# Sulfate-binding protein (sbp) in Rhizobium favelukesii

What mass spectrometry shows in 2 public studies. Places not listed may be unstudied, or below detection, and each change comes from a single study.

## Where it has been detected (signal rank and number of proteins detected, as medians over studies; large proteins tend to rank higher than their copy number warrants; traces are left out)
- cultured cells [rank 230 of 3300 (1 study)]

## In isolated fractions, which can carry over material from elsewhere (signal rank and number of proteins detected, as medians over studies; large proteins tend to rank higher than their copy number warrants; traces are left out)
- cultured cells, cytosol [rank 28 of 1800 (1 study)]
- cultured cells, culture medium [rank 27 of 1000 (1 study)]